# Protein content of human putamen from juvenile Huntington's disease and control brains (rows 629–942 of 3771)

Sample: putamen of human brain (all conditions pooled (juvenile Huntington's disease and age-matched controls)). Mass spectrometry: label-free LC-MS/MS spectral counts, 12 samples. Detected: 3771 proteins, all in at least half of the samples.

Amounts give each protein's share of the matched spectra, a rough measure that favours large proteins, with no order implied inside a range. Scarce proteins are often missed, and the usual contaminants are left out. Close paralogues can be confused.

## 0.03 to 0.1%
• ABI2 Abl interactor 2
• ACAA1 3-ketoacyl-CoA thiolase, peroxisomal
• ACAT2 Acetyl-CoA acetyltransferase, cytosolic
• ACSL3 Fatty acid CoA ligase Acsl3
• ACTB Actin, cytoplasmic 1
• ACTR3B Actin-related protein 3B
• AFG3L2 Mitochondrial inner membrane m-AAA protease component AFG3L2
• AGK Acylglycerol kinase, mitochondrial
• AGRN Agrin
• AHSA1 Activator of 90 kDa heat shock protein ATPase homolog 1
• AIFM1 Apoptosis-inducing factor 1, mitochondrial
• AK5 Adenylate kinase isoenzyme 5
• AKR1C3 Aldo-keto reductase family 1 member C3
• AMER2 APC membrane recruitment protein 2
• AMPD2 AMP deaminase 2
• ANKFY1 Rabankyrin-5
• AP1G1 AP-1 complex subunit gamma-1
• AP1M1 AP-1 complex subunit mu-1
• APEH Acylamino-acid-releasing enzyme
• APMAP Adipocyte plasma membrane-associated protein
• ARL8B ADP-ribosylation factor-like protein 8B
• ARPC3 Actin-related protein 2/3 complex subunit 3
• ARPC4 Actin-related protein 2/3 complex subunit 4
• ASAH1 Acid ceramidase
• ATP1B2 Sodium/potassium-transporting ATPase subunit beta-2
• ATP2B3 Plasma membrane calcium-transporting ATPase 3
• ATP5PF ATP synthase peripheral stalk subunit F6, mitochondrial
• ATP6V1F V-type proton ATPase subunit F
• ATP6V1G2 V-type proton ATPase subunit G 2
• BAG3 BAG family molecular chaperone regulator 3
• BAG6 Large proline-rich protein BAG6
• BCAP31 B-cell receptor-associated protein 31
• BSG Basigin
• C1QBP Complement component 1 Q subcomponent-binding protein, mitochondrial
• CACYBP Calcyclin-binding protein
• CALB2 Calretinin
• CALU Calumenin
• CAPG Macrophage-capping protein
• CARNS1 Carnosine synthase 1
• CASKIN1 Caskin-1
• CD81 CD81 antigen
• CDC37 Hsp90 co-chaperone Cdc37
• CDC42 Cell division control protein 42 homolog
• CEP170B Centrosomal protein of 170 kDa protein B
• CHORDC1 Cysteine and histidine-rich domain-containing protein 1
• CISD1 CDGSH iron-sulfur domain-containing protein 1
• CNRIP1 CB1 cannabinoid receptor-interacting protein 1
• COL4A2 Collagen alpha-2(IV) chain
• COMT Catechol O-methyltransferase
• COPS2 COP9 signalosome complex subunit 2
• COPS4 COP9 signalosome complex subunit 4
• CORO1A Coronin-1A
• CORO2B Coronin-2B
• COX6B1 Cytochrome c oxidase subunit 6B1
• CPE Carboxypeptidase E
• CRAT Carnitine O-acetyltransferase
• CSNK2A1 Casein kinase II subunit alpha
• CSTB Cystatin-B
• CTBP1 C-terminal-binding protein 1
• CTTN Src substrate cortactin
• CUL3 Cullin-3
• CUL5 Cullin-5
• CYB5R1 NADH-cytochrome b5 reductase 1
• DAAM2 Disheveled-associated activator of morphogenesis 2
• DBNL Drebrin-like protein
• DCXR L-xylulose reductase
• DDAH2 Putative hydrolase DDAH2
• DDT D-dopachrome decarboxylase
• DGLUCY D-glutamate cyclase, mitochondrial
• DIP2B Disco-interacting protein 2 homolog B
• DLG1 Disks large homolog 1
• DNAJA2 DnaJ homolog subfamily A member 2
• DNAJB2 DnaJ homolog subfamily B member 2
• DNAJC11 DnaJ homolog subfamily C member 11
• DNM2 Dynamin-2
• DPP3 Dipeptidyl peptidase 3
• DSTN Destrin
• ECH1 Delta(3,5)-Delta(2,4)-dienoyl-CoA isomerase, mitochondrial
• EEF1B2 Elongation factor 1-beta
• EEF1D Elongation factor 1-delta
• EFHD2 EF-hand domain-containing protein D2
• EIF2S3 Eukaryotic translation initiation factor 2 subunit 3
• EIF3A Eukaryotic translation initiation factor 3 subunit A
• ELMO1 Engulfment and cell motility protein 1
• ENOPH1 Enolase-phosphatase E1
• EPN1 Epsin-1
• EPRS1 Bifunctional glutamate/proline--tRNA ligase
• ESYT1 Extended synaptotagmin-1
• ETFDH Electron transfer flavoprotein-ubiquinone oxidoreductase, mitochondrial
• EXOC4 Exocyst complex component 4
• FAHD2A Oxaloacetate tautomerase FAHD2A, mitochondrial
• FARP1 FERM, ARHGEF and pleckstrin domain-containing protein 1
• FHL1 Four and a half LIM domains protein 1
• FKBP1A Peptidyl-prolyl cis-trans isomerase FKBP1A
• FKBP3 Peptidyl-prolyl cis-trans isomerase FKBP3
• FN3K Fructosamine-3-kinase
• G6PD Glucose-6-phosphate 1-dehydrogenase
• GET3 ATPase GET3
• GJA1 Gap junction alpha-1 protein
• GLIPR2 Golgi-associated plant pathogenesis-related protein 1
• GMFB Glia maturation factor beta
• GNAI1 Guanine nucleotide-binding protein G(i) subunit alpha-1
• GNG12 Guanine nucleotide-binding protein G(I)/G(S)/G(O) subunit gamma-12
• GNG7 Guanine nucleotide-binding protein G(I)/G(S)/G(O) subunit gamma-7
• GNL1 Guanine nucleotide-binding protein-like 1
• GPD1L Glycerol-3-phosphate dehydrogenase 1-like protein
• GPHN Gephyrin
• GPM6A Neuronal membrane glycoprotein M6-a
• GPX1 Glutathione peroxidase 1
• GRIA2 Glutamate receptor 2
• GRIPAP1 GRIP1-associated protein 1
• GSTM1 Glutathione S-transferase Mu 1
• H2AX Histone H2AX
• HAPLN1 Hyaluronan and proteoglycan link protein 1
• HDGF Hepatoma-derived growth factor
• HEBP1 Heme-binding protein 1
• HIBADH 3-hydroxyisobutyrate dehydrogenase, mitochondrial
• HIBCH 3-hydroxyisobutyryl-CoA hydrolase, mitochondrial
• HMOX2 Heme oxygenase 2
• HNRNPD Heterogeneous nuclear ribonucleoprotein D0
• HNRNPL Heterogeneous nuclear ribonucleoprotein L
• HOMER1 Homer protein homolog 1
• HPCA Neuron-specific calcium-binding protein hippocalcin
• HSD17B12 Very-long-chain 3-oxoacyl-CoA reductase
• HUWE1 E3 ubiquitin-protein ligase HUWE1
• ICAM5 Intercellular adhesion molecule 5
• IDH1 Isocitrate dehydrogenase [NADP] cytoplasmic
• IGKC Immunoglobulin kappa constant
• ILF2 Interleukin enhancer-binding factor 2
• IMPA1 Inositol monophosphatase 1
• IPO7 Importin-7
• ITPR1 Inositol 1,4,5-trisphosphate-gated calcium channel ITPR1
• KCNAB2 Voltage-gated potassium channel subunit beta-2
• KHSRP Far upstream element-binding protein 2
• KIF2A Kinesin-like protein KIF2A
• KPNA4 Importin subunit alpha-3
• KPNB1 Importin subunit beta-1
• LAMC1 Laminin subunit gamma-1
• LANCL2 LanC-like protein 2
• LARS1 Leucine--tRNA ligase, cytoplasmic
• LRP1 Prolow-density lipoprotein receptor-related protein 1
• MACROH2A1 Core histone macro-H2A.1
• MADD MAP kinase-activating death domain protein
• MAP1S Microtubule-associated protein 1S
• MAP2K1 Dual specificity mitogen-activated protein kinase kinase 1
• MAP7D1 MAP7 domain-containing protein 1
• MAPK10 Mitogen-activated protein kinase
• MAPK3 Mitogen-activated protein kinase 3
• MAPRE1 Microtubule-associated protein RP/EB family member 1
• MAT2B Methionine adenosyltransferase 2 subunit beta
• MBP Myelin basic protein
• MGST3 Glutathione S-transferase 3, mitochondrial
• MMUT Methylmalonyl-CoA mutase, mitochondrial
• MPI Mannose-6-phosphate isomerase
• MYH14 Myosin-14
• MYL6 Myosin light polypeptide 6
• MYLK Myosin light chain kinase, smooth muscle
• NADK2 NAD kinase 2, mitochondrial
• NAMPT Nicotinamide phosphoribosyltransferase
• NAP1L1 Nucleosome assembly protein 1-like 1
• NBEA Neurobeachin
• NCALD Neurocalcin-delta
• NCEH1 Neutral cholesterol ester hydrolase 1
• NDUFA12 NADH dehydrogenase [ubiquinone] 1 alpha subcomplex subunit 12
• NDUFB10 NADH dehydrogenase [ubiquinone] 1 beta subcomplex subunit 10
• NDUFB9 NADH dehydrogenase [ubiquinone] 1 beta subcomplex subunit 9
• NECAP1 Adaptin ear-binding coat-associated protein 1
• NECTIN1 Nectin-1
• NEGR1 Neuronal growth regulator 1
• NIT2 Omega-amidase NIT2
• NPM1 Nucleophosmin
• NSFL1C NSFL1 cofactor p47
• NUDC Nuclear migration protein nudC
• OAT Ornithine aminotransferase, mitochondrial
• OGT UDP-N-acetylglucosamine--peptide N-acetylglucosaminyltransferase 110 kDa subunit
• OMG Oligodendrocyte-myelin glycoprotein
• OPALIN Opalin
• OPCML Opioid-binding protein/cell adhesion molecule
• OSBP Oxysterol-binding protein 1
• OSBPL1A Oxysterol-binding protein-related protein 1
• OSBPL8 Oxysterol-binding protein-related protein 8
• PACS1 Phosphofurin acidic cluster sorting protein 1
• PAK2 Serine/threonine-protein kinase PAK 2
• PBXIP1 Pre-B-cell leukemia transcription factor-interacting protein 1
• PCDH1 Protocadherin-1
• PCSK1N ProSAAS
• PCYT2 Ethanolamine-phosphate cytidylyltransferase
• PDE10A cAMP and cAMP-inhibited cGMP 3',5'-cyclic phosphodiesterase 10A
• PDIA6 Protein disulfide-isomerase A6
• PGLS 6-phosphogluconolactonase
• PHPT1 14 kDa phosphohistidine phosphatase
• PI4KA Phosphatidylinositol 4-kinase alpha
• PIN1 Peptidyl-prolyl cis-trans isomerase NIMA-interacting 1
• PIP4K2B Phosphatidylinositol 5-phosphate 4-kinase type-2 beta
• PLCL1 Inactive phospholipase C-like protein 1
• PMP2 Myelin P2 protein
• PNP Purine nucleoside phosphorylase
• PNPO Pyridoxine-5'-phosphate oxidase
• PPM1A Protein phosphatase 1A
• PPME1 Protein phosphatase methylesterase 1
• PPP1R1B Protein phosphatase 1 regulatory subunit 1B
• PRKAR1A cAMP-dependent protein kinase type I-alpha regulatory subunit
• PRKAR2A cAMP-dependent protein kinase type II-alpha regulatory subunit
• PRKAR2B cAMP-dependent protein kinase type II-beta regulatory subunit
• PRKCE Protein kinase C epsilon type
• PRKCSH Glucosidase 2 subunit beta
• PRPSAP2 Phosphoribosyl pyrophosphate synthase-associated protein 2
• PRRT2 Proline-rich transmembrane protein 2
• PSMA1 Proteasome subunit alpha type-1
• PSMA5 Proteasome subunit alpha type-5
• PSMA7 Proteasome subunit alpha type-7
• PSMC1 26S proteasome regulatory subunit 4
• PSMC2 26S proteasome regulatory subunit 7
• PSMC5 26S proteasome regulatory subunit 8
• PSMC6 26S proteasome regulatory subunit 10B
• PSMD11 26S proteasome non-ATPase regulatory subunit 11
• PSMD13 26S proteasome non-ATPase regulatory subunit 13
• PSMD3 26S proteasome non-ATPase regulatory subunit 3
• PTGDS Prostaglandin-H2 D-isomerase
• PTPN23 Tyrosine-protein phosphatase non-receptor type 23
• PTPRS Receptor-type tyrosine-protein phosphatase S
• RAB11A Ras-related protein Rab-11A
• RAB3A Ras-related protein Rab-3A
• RAB5A Ras-related protein Rab-5A
• RAB5C Ras-related protein Rab-5C
• RAB6A Ras-related protein Rab-6A
• RAD23B UV excision repair protein RAD23 homolog B
• RALA Ras-related protein Ral-A
• RAN GTP-binding nuclear protein Ran
• RCN1 Reticulocalbin-1
• RCN2 Reticulocalbin-2
• RHOG Rho-related GTP-binding protein RhoG
• RIDA 2-iminobutanoate/2-iminopropanoate deaminase
• RNPEP Aminopeptidase B
• RPL6 Large ribosomal subunit protein eL6
• RPL7A Large ribosomal subunit protein eL8
• RPLP0 Large ribosomal subunit protein uL10
• RPLP2 Large ribosomal subunit protein P2
• RPS18 Small ribosomal subunit protein uS13
• RPS4X Small ribosomal subunit protein eS4, X isoform
• RPSA Small ribosomal subunit protein uS2
• RUVBL1 RuvB-like 1
• SAMM50 Sorting and assembly machinery component 50 homolog
• SCCPDH Saccharopine dehydrogenase-like oxidoreductase
• SCN2A Sodium channel protein type 2 subunit alpha
• SDHB Succinate dehydrogenase [ubiquinone] iron-sulfur subunit, mitochondrial
• SERPINB6 Serpin B6
• SET Protein SET
• SFPQ Splicing factor, proline- and glutamine-rich
• SFXN5 Sideroflexin-5
• SH3GL3 Endophilin-A3
• SLC17A7 Vesicular glutamate transporter 1
• SLC25A4 ADP/ATP translocase 1
• SLC44A1 Choline transporter-like protein 1
• SLC44A2 Choline transporter-like protein 2
• SLC4A1 Band 3 anion transport protein
• SLK STE20-like serine/threonine-protein kinase
• SNTA1 Alpha-1-syntrophin
• SNX1 Sorting nexin-1
• SORBS1 Sorbin and SH3 domain-containing protein 1
• SORD Sorbitol dehydrogenase
• SRI Sorcin
• SRSF1 Serine/arginine-rich splicing factor 1
• SSBP1 Single-stranded DNA-binding protein, mitochondrial
• STRN Striatin
• STX12 Syntaxin-12
• SV2B Synaptic vesicle glycoprotein 2B
• SYNPO Synaptopodin
• SYP Synaptophysin
• TAGLN2 Transgelin-2
• TBCB Tubulin-folding cofactor B
• THY1 Thy-1 membrane glycoprotein
• TKFC Triokinase/FMN cyclase
• TMEM30A Cell cycle control protein 50A
• TOM1L2 TOM1-like protein 2
• TPM4 Tropomyosin alpha-4 chain
• TPP1 Tripeptidyl-peptidase 1
• TPP2 Tripeptidyl-peptidase 2
• TRIM3 Tripartite motif-containing protein 3
• TUBA4A Tubulin alpha-4A chain
• TUBA8 Tubulin alpha-8 chain
• TUBB6 Tubulin beta-6 chain
• TWF2 Twinfilin-2
• TXNL1 Thioredoxin-like protein 1
• UBE2L3 Ubiquitin-conjugating enzyme E2 L3
• UBE2N Ubiquitin-conjugating enzyme E2 N
• UBE2V1 Ubiquitin-conjugating enzyme E2 variant 1
• UBQLN1 Ubiquilin-1
• UBR4 E3 ubiquitin-protein ligase UBR4
• UBXN6 UBX domain-containing protein 6
• UGGT1 UDP-glucose:glycoprotein glucosyltransferase 1
• VPS26B Vacuolar protein sorting-associated protein 26B
• WDR44 WD repeat-containing protein 44
• WDR47 WD repeat-containing protein 47

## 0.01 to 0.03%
• ATP5MG ATP synthase F(0) complex subunit g, mitochondrial
• CADM1 Cell adhesion molecule 1
• DNAJB1 DnaJ homolog subfamily B member 1
• DPP10 Inactive dipeptidyl peptidase 10
• DYNLL1 Dynein light chain 1, cytoplasmic
• EIF4H Eukaryotic translation initiation factor 4H
• FECH Ferrochelatase, mitochondrial
• GRB2 Growth factor receptor-bound protein 2
• H1-4 Histone H1.4
• NDRG3 Protein NDRG3
• NDUFA7 NADH dehydrogenase [ubiquinone] 1 alpha subcomplex subunit 7
• NQO2 Ribosyldihydronicotinamide dehydrogenase [quinone]
• PITPNB Phosphatidylinositol transfer protein beta isoform
• PREPL Prolyl endopeptidase-like
• PRXL2A Peroxiredoxin-like 2A
• PSMA6 Proteasome subunit alpha type-6
• PSMC4 26S proteasome regulatory subunit 6B
• STOML2 Stomatin-like protein 2, mitochondrial
• STXBP3 Syntaxin-binding protein 3
• XPO7 Exportin-7